# IQGAP3 (Ras GTPase-activating-like protein IQGAP3) in Homo sapiens (entries 1 to 260 of 521)

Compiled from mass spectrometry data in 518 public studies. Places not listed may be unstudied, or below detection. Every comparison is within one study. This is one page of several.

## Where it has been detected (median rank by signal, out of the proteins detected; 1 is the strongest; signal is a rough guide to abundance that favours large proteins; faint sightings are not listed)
  LM2 cells; no. 190 of 7400 (1 study)
  MDA-MB-231-LM2 cells; no. 190 of 5600 (1 study)
  1BR3-hTERT cells; no. 250 of 7400 (1 study)
  fibroblasts (Homo sapiens with Murine respirovirus); no. 280 of 7300 (1 study)
  TIG-3 cells; no. 490 of 6700 (1 study)
  HFFF-TERT fibroblasts (Homo sapiens with human cytomegalovirus); no. 480 of 5800 (1 study)
  SK-BR-3 cells; no. 520 of 5600 (1 study)
  low-grade serous ovarian cancer cells; no. 490 of 3400 (1 study)
  cultured breast cell line; no. 700 of 6900 (1 study)
  HFFF-TERT fibroblasts (Homo sapiens with Vaccinia virus); no. 710 of 6900 (2 studies, 640 to 780)
  giant cell tumor of bone cells; no. 720 of 7000 (1 study)
  HFFF-TERT fibroblasts; no. 720 of 6900 (2 studies, 690 to 760)
  D283 Med cells; no. 1000 of 9600 (1 study)
  mesangial cells; no. 920 of 6800 (1 study)
  bone marrow mesenchymal stem cells; no. 960 of 7100 (1 study)
  HFFF-TERT fibroblasts (Homo sapiens with Human betaherpesvirus 5); no. 900 of 6200 (1 study)
  renal proximal tubular epithelial cells (Homo sapiens with BK polyomavirus); no. 1100 of 7500 (1 study)
  A549-hACE2 cells (Homo sapiens with Severe acute respiratory syndrome coronavirus 2); no. 1100 of 6700 (1 study)
  bone marrow stromal stem cells; no. 820 of 3700 (1 study)
  renal proximal tubular epithelial cells; no. 1200 of 7500 (1 study)
  A549-hACE2 cells; no. 1100 of 6700 (1 study)
  SNU-423 cells; no. 1200 of 6600 (1 study)
  foreskin fibroblasts; no. 1200 of 7200 (1 study)
  BJ-5ta cells; no. 1200 of 6400 (1 study)
  osteoblasts; no. 1300 of 7100 (1 study)
  osteosarcoma cells; no. 1300 of 7100 (1 study)
  A549 cells (Homo sapiens with Influenza B virus); no. 1200 of 5300 (1 study)
  LNCaP AI cells; no. 1300 of 6700 (1 study)
  SaOS-2 cells; no. 1300 of 7000 (1 study)
  HUVEC-CS cells; no. 1300 of 5900 (1 study)
  placenta; no. 820 of 2500 (1 study)
  SiHa cells; no. 620 of 1400 (1 study)
  OVCAR-8 cells; no. 1400 of 6600 (1 study)
  NB1 cells; no. 1500 of 8300 (2 studies, 560 to 2500)
  hTERT RPE-1 cells; no. 1400 of 7100 (3 studies, 460 to 2500)
  bronchial epithelial cells; no. 1100 of 3700 (1 study)
  ovarian clear cell carcinoma cells; no. 1400 of 6100 (1 study)
  T24 cells; no. 1400 of 5700 (3 studies, 600 to 3500)
  HFFF2 cells; no. 1500 of 6700 (1 study)
  tumor pericytes; no. 1400 of 5600 (1 study)
  MCF7 and T47D cells; no. 1600 of 7400 (1 study)
  1321N1 cells; no. 2000 of 11000 (1 study)
  decidua; no. 820 of 1900 (1 study)
  RPE1 cells; no. 1200 of 3800 (2 studies, 1000 to 1300)
  urothelial cells (Homo sapiens with BK polyomavirus); no. 1700 of 7500 (1 study)
  U2OS cells; no. 1500 of 5400 (17 studies, middle half 1200 to 1800)
  vertebra bone marrow; no. 1500 of 5400 (1 study)
  urothelial cells; no. 1700 of 7500 (1 study)
  HFF-1 cells; no. 1500 of 5400 (3 studies, 1100 to 4800)
  glioblastoma cells; no. 1700 of 7200 (3 studies, 1300 to 1800)
  LS1034 cells; no. 1800 of 7900 (1 study)
  HCCLM3 cells; no. 1600 of 5800 (1 study)
  SK-MEL-147 cells; no. 1900 of 8000 (1 study)
  Hep3B2.1-7 cells; no. 1700 of 6600 (1 study)
  HT-1080 cells; no. 1700 of 6600 (4 studies, 1100 to 3200)
  A375 cells; no. 1700 of 6200 (8 studies, middle half 1600 to 3100)
  22Rv1 cells; no. 1700 of 6300 (4 studies, 1000 to 4200)
  AsPC-1 cells; no. 1600 of 5300 (2 studies, 1000 to 2200)
  OCI cells; no. 1200 of 2900 (1 study)
  HPAC cells; no. 1400 of 4300 (2 studies, 1300 to 1600)
  BLM cells; no. 2000 of 7700 (1 study)
  ABC-1 cells; no. 1300 of 3300 (1 study)
  MDA-MB-468 cells; no. 1800 of 6200 (4 studies, 610 to 2100)
  pancreatic stellate cells; no. 1500 of 4200 (1 study)
  DU145 cells; no. 1800 of 6200 (2 studies, 1300 to 2300)
  SEM cells; no. 2100 of 8100 (1 study)
  KBM-7 cells; no. 2000 of 7500 (1 study)
  ERα-CALUX cells; no. 1600 of 4700 (1 study)
  LX-2 cells; no. 2000 of 7300 (2 studies, 1600 to 2500)
  RPTEC/TERT1 cells; no. 1400 of 3300 (2 studies, 1200 to 1500)
  soleus muscle; no. 1800 of 5800 (1 study)
  MEL202 R625G-DEG cells; no. 2200 of 7900 (1 study)
  SW1990 cells; no. 2000 of 7000 (1 study)
  bladder cancer cell lines; no. 1700 of 4900 (1 study)
  LS180 cells; no. 2600 of 11000 (1 study)
  GAMG cells; no. 2000 of 7000 (2 studies, 1500 to 2600)
  Ewing sarcoma cells; no. 2100 of 7300 (1 study)
  Panc 10.05 cells; no. 1800 of 5500 (1 study)
  SK-MEL-2 cells; no. 2000 of 6600 (1 study)
  Huh7 cells (Homo sapiens with MERS coronavirus); no. 2100 of 6900 (1 study)
  dental pulp stem cells; no. 1700 of 4400 (1 study)
  HFE145 cells; no. 1200 of 2400 (1 study)
  colon organoids; no. 1500 of 3300 (1 study)
  dermal microvascular endothelial cells; no. 2100 of 6700 (2 studies, 1600 to 2600)
  ARPE-19 cells; no. 2100 of 6600 (2 studies, 1700 to 2500)
  MDA-MB-231 cells; no. 1800 of 4700 (33 studies, middle half 1300 to 2200)
  gingival fibroblasts (Homo sapiens with Human alphaherpesvirus 1); no. 1900 of 5200 (1 study)
  HSMM-C3 cells; no. 1700 of 4100 (1 study)
  SU.86.86 cells; no. 2400 of 7900 (1 study)
  RERF-LC-KJ cells; no. 1500 of 3300 (1 study)
  A549 cells (Homo sapiens with Simian adenovirus Y25 with Severe acute respiratory syndrome coronavirus 2); no. 2100 of 6400 (1 study)
  PNT1A cells; no. 2000 of 5300 (1 study)
  skeletal muscle fibers; no. 1400 of 2800 (2 studies, 750 to 2100)
  iPSC-derived astrocytes (Homo sapiens with JC polyomavirus); no. 2400 of 7600 (1 study)
  A549 cells (Homo sapiens with Influenza A virus); no. 2000 of 5600 (3 studies, 1500 to 2300)
  HFF-1 cells (Homo sapiens with Human betaherpesvirus 5); no. 1900 of 5100 (1 study)
  KGN cells; no. 1800 of 4200 (2 studies, 1200 to 2400)
  Hs 578T cells; no. 2100 of 5600 (2 studies, 1600 to 2500)
  iPSC-derived macrophages; no. 2700 of 9100 (1 study)
  skin fibroblasts; no. 1800 of 3900 (6 studies, 1000 to 6000)
  MelJuSo cells; no. 2300 of 6700 (1 study)
  HPNE cells; no. 2000 of 4900 (1 study)
  fibroblasts; no. 2400 of 7300 (3 studies, 280 to 3000)
  breast; no. 2400 of 7300 (1 study)
  HLE-B3 cells; no. 1900 of 4600 (1 study)
  NALM-6 cells; no. 2600 of 8100 (1 study)
  A1847 cells; no. 1900 of 4400 (1 study)
  podocytes; no. 1600 of 2900 (1 study)
  cancer-associated fibroblasts; no. 2400 of 6700 (2 studies, 840 to 4000)
  U-87 MG cells; no. 2600 of 7900 (2 studies, 2400 to 2800)
  BT-20 cells; no. 2700 of 8100 (1 study)
  MCF-7 cells; no. 2400 of 6500 (18 studies, middle half 1900 to 4000)
  KYSE-270 cells; no. 2700 of 8300 (1 study)
  astrocytes; no. 1500 of 2400 (1 study)
  DAOY cells; no. 2300 of 5900 (2 studies, 1700 to 2900)
  CHME3 cells; no. 1900 of 3800 (1 study)
  AC16 cells (Homo sapiens with Severe acute respiratory syndrome coronavirus 2); no. 2000 of 4400 (1 study)
  A375R cells; no. 2300 of 5600 (1 study)
  SCC13 cells; no. 2100 of 4400 (1 study)
  MIA PaCa-2 cells; no. 2400 of 6100 (7 studies, 1100 to 3600)
  LN-229 cells; no. 1700 of 2900 (1 study)
  glioma stem cells; no. 2900 of 8500 (2 studies, 2800 to 3000)
  SNU-387 cells; no. 2500 of 6300 (2 studies, 1700 to 3300)
  BT-549 cells; no. 2600 of 7000 (3 studies, 1600 to 3600)
  Huh7 cells (Homo sapiens with SARS coronavirus); no. 2500 of 6500 (1 study)
  NCI-H1975 cells; no. 2400 of 5500 (2 studies, 2100 to 2600)
  H1299 cells; no. 2800 of 7500 (2 studies, 1300 to 4200)
  prostate tumor orthograft (Homo sapiens with Mus musculus); no. 1700 of 3000 (1 study)
  cancer cell lines; no. 2700 of 6900 (2 studies, 960 to 4400)
  C-28/I2 cells; no. 2000 of 3800 (1 study)
  luminal progenitor cells; no. 2500 of 5800 (1 study)
  U251 cells; no. 2600 of 6600 (2 studies, 2100 to 3200)
  LPS141 cells; no. 2700 of 6600 (1 study)
  stem cell-derived cerebral organoids; no. 2400 of 5600 (1 study)
  A549-ACE2 cells; no. 2500 of 6000 (2 studies, 2000 to 3100)
  lung microvascular endothelial cells; no. 2200 of 4600 (1 study)
  A549 cells (Homo sapiens with Severe acute respiratory syndrome coronavirus 2); no. 2200 of 4500 (3 studies, 2000 to 2600)
  AC16 cells; no. 2700 of 6500 (2 studies, 2200 to 3200)
  cervical squamous cell carcinoma cells; no. 2600 of 6300 (1 study)
  GP2d cells; no. 2600 of 6200 (1 study)
  MRC-5 cells; no. 2300 of 4700 (2 studies, 1300 to 3200)
  HMC3 cells; no. 3000 of 8100 (2 studies, 1600 to 4300)
  MFM223 and MDA-MB-231 cells; no. 2800 of 6900 (1 study)
  cultured cancer cells; no. 3100 of 8300 (1 study)
  COR-L24 cells; no. 3100 of 8500 (1 study)
  WM239A cells; no. 2900 of 7200 (1 study)
  Huh7 cells; no. 3000 of 7900 (6 studies, 1800 to 4800)
  MCF7-TR cells; no. 1900 of 3100 (1 study)
  HAP1 cells; no. 2900 of 7100 (9 studies, middle half 2000 to 3600)
  skull; no. 2500 of 5100 (1 study)
  liver sinusoidal endothelial cells; no. 2900 of 6800 (1 study)
  vertebra; no. 2600 of 5700 (1 study)
  THP-1 cells; no. 2700 of 6000 (11 studies, middle half 2000 to 3400)
  proximal tubular epithelial cells; no. 2800 of 6400 (1 study)
  gastric cancer cell lines; no. 3000 of 7500 (1 study)
  PC-3 cells; no. 2800 of 6400 (7 studies, 2100 to 4500)
  A549 cells; no. 2900 of 6900 (21 studies, middle half 2200 to 3800)
  Caco-2 cells; no. 2900 of 6800 (3 studies, 2100 to 3800)
  OECM-1 cells; no. 2900 of 6700 (1 study)
  NCI-H660 cells; no. 3500 of 9500 (1 study)
  hESC-derived organoids; no. 3000 of 7200 (1 study)
  RCC4 cells; no. 2900 of 6300 (1 study)
  placenta barrier model; no. 3000 of 7000 (1 study)
  AML cells; no. 2700 of 5700 (1 study)
  T47D cells; no. 2700 of 5600 (3 studies, 700 to 3900)
  Capan-2 cells; no. 2500 of 4900 (1 study)
  OE33 cells; no. 2700 of 5500 (1 study)
  pelvis bone marrow; no. 2700 of 5500 (1 study)
  embryoid bodies; no. 3100 of 7200 (1 study)
  BE(2)-C cells; no. 3100 of 7400 (1 study)
  Huh7 cells (Homo sapiens with Severe acute respiratory syndrome coronavirus 2); no. 3200 of 7600 (1 study)
  trophoblast stem cells; no. 2400 of 4400 (1 study)
  Calu-3 cells (Homo sapiens with Severe acute respiratory syndrome coronavirus 2); no. 3200 of 7400 (3 studies, 1300 to 3600)
  AGS cells; no. 2700 of 5300 (3 studies, 2200 to 3700)
  embryonic stem cells; no. 3300 of 8000 (4 studies, 1300 to 4900)
  A549-ACE2 cells (Homo sapiens with Severe acute respiratory syndrome coronavirus 2); no. 2900 of 6000 (2 studies, 2500 to 3300)
  H441 cells; no. 3300 of 7700 (2 studies, 2700 to 3800)
  TT cells; no. 3400 of 8100 (1 study)
  NCI-H2030 cells; no. 2800 of 5600 (2 studies, 1700 to 4000)
  HPAF-II cells; no. 2600 of 4900 (1 study)
  H1975 cells; no. 2100 of 3000 (1 study)
  dermal fibroblasts; no. 3000 of 6400 (3 studies, 1900 to 4300)
  SK-MEL-28 cells; no. 4000 of 11000 (1 study)
  Huh1 cells; no. 2900 of 5900 (2 studies, 1000 to 4900)
  UM-UC-3 cells; no. 2800 of 5200 (1 study)
  SH-SY5Y cells; no. 3400 of 7500 (11 studies, middle half 2200 to 4100)
  Calu-3 cells; no. 3300 of 7400 (2 studies, 3100 to 3600)
  RKO cells; no. 3300 of 7100 (4 studies, 3100 to 3800)
  HEK293T cells; no. 3300 of 7200 (17 studies, middle half 2900 to 3700)
  Caki-2 cells; no. 2200 of 3300 (1 study)
  MD55A3 cells; no. 3400 of 7700 (1 study)
  kidney tubular epithelial cells; no. 3800 of 9200 (1 study)
  SUM159PT cells; no. 3100 of 6000 (4 studies, 780 to 3600)
  monocyte-derived macrophages; no. 3200 of 6300 (2 studies, 2300 to 4000)
  293T cells; no. 3500 of 7600 (1 study)
  mesenchymal stem cells; no. 3500 of 7500 (1 study)
  293T cells (Homo sapiens with Severe acute respiratory syndrome coronavirus 2); no. 3600 of 7600 (1 study)
  diffuse intrinsic pontine glioma cells; no. 2700 of 4100 (1 study)
  iPSC-derived microglia; no. 3300 of 6500 (1 study)
  HaCaT cells; no. 3800 of 8400 (3 studies, 2000 to 4000)
  MRC-5 cells (Homo sapiens with Simian adenovirus Y25 with Severe acute respiratory syndrome coronavirus 2); no. 3200 of 5900 (1 study)
  SW480 cells; no. 3700 of 7700 (4 studies, 3000 to 5400)
  pancreatic cancer cells; no. 3500 of 7000 (2 studies, 3500 to 3600)
  colorectal cancer organoids; no. 3400 of 6300 (2 studies, 3200 to 3500)
  A549-ACE2 cells (Homo sapiens with Severe acute respiratory syndrome-related coronavirus); no. 3200 of 5700 (1 study)
  urothelial tumor cells; no. 2600 of 3700 (1 study)
  KM12 cells; no. 3500 of 6700 (1 study)
  HepG2 cells; no. 3700 of 7700 (6 studies, 2900 to 6200)
  LNCaP cells; no. 3700 of 7400 (2 studies, 2400 to 4900)
  SK-MEL-239 cells; no. 2900 of 4700 (1 study)
  N/TERT keratinocytes; no. 2900 of 4700 (1 study)
  neural stem cells; no. 3900 of 8400 (2 studies, 3600 to 4200)
  HUVEC; no. 3500 of 6500 (3 studies, 2700 to 5600)
  THP-1 cells (Homo sapiens with Semliki Forest virus); no. 3100 of 4900 (1 study)
  prostate cancer cells; no. 4300 of 9600 (1 study)
  EGI-1 cells; no. 3300 of 5800 (1 study)
  iPSC-derived astrocytes; no. 3700 of 6900 (2 studies, 3100 to 4200)
  SKOV3-IP1 cells; no. 3500 of 6300 (1 study)
  OV81.2 cells; no. 3800 of 7200 (1 study)
  BT-474 cells; no. 3400 of 5800 (4 studies, 1000 to 4400)
  Caco-2 cells (Homo sapiens with Severe acute respiratory syndrome coronavirus 2); no. 3900 of 7400 (1 study)
  A-498 cells; no. 3900 of 7400 (1 study)
  HEK293 cells; no. 4000 of 7500 (21 studies, middle half 2400 to 4400)
  HT-29 cells; no. 4200 of 8300 (4 studies, 2600 to 5100)
  K562 cells; no. 4000 of 7300 (11 studies, middle half 2900 to 4300)
  A549 cells (Homo sapiens with Human adenovirus C serotype 5); no. 3500 of 5600 (1 study)
  HCT116 cells; no. 3800 of 6700 (17 studies, middle half 2100 to 4200)
  MCF10A cells; no. 3800 of 6800 (4 studies, 950 to 6500)
  NCI-H929 cells; no. 4300 of 8500 (1 study)
  OVCAR-3 cells; no. 4300 of 8700 (2 studies, 4200 to 4500)
  KM12SM cells; no. 3900 of 6700 (1 study)
  cholangiocytes; no. 4100 of 7500 (1 study)
  Mast97 cells; no. 4400 of 8700 (1 study)
  DLD-1 cells; no. 4500 of 8900 (3 studies, 2100 to 5100)
  A431 cells; no. 4300 of 8000 (2 studies, 3700 to 4800)
  induced pluripotent stem cells; no. 4200 of 7800 (12 studies, middle half 3700 to 4800)
  Ishikawa cells; no. 3900 of 6800 (1 study)
  brain microvascular endothelial cells; no. 3500 of 5300 (3 studies, 2600 to 4000)
  Flp-In T-REx 293 cells; no. 4400 of 8300 (1 study)
  KCNR cells; no. 4500 of 8700 (1 study)
  IMR-90 cells; no. 4200 of 7500 (1 study)
  iPSC-derived midbrain progenitor cells; no. 3900 of 6700 (1 study)
  HFFF2 cells (Homo sapiens with Human betaherpesvirus 5); no. 4000 of 6800 (1 study)
  ML-2 cells; no. 3700 of 5800 (1 study)
  PANC-1 cells; no. 4400 of 8200 (2 studies, 2900 to 5900)
  iPSC-derived myoblasts; no. 3700 of 5700 (1 study)
  neural progenitor cells; no. 4300 of 7500 (2 studies, 3400 to 5100)
  U937 cells; no. 4100 of 6800 (2 studies, 3900 to 4400)
  HaCaT cells (Homo sapiens with Human alphaherpesvirus 1); no. 3800 of 5800 (1 study)
  PEO1 cells; no. 4000 of 6300 (1 study)
  SCaBER cells; no. 3700 of 5400 (1 study)
  iPSC-derived cardiomyocytes; no. 4700 of 8600 (2 studies, 3800 to 5600)
  colorectal tumor; no. 4600 of 8000 (2 studies, 3600 to 5500)
  enteroids; no. 4100 of 6300 (1 study)
  SW1463 cells; no. 4700 of 8600 (1 study)
  H460 cells; no. 4100 of 6500 (1 study)
  PL-21 cells; no. 3900 of 5700 (1 study)
  MAST109 cells; no. 4800 of 8700 (1 study)
  germinal vesicle oocytes; no. 4000 of 6000 (1 study)
  U1 cells (Homo sapiens with Human immunodeficiency virus 1); no. 4200 of 6400 (1 study)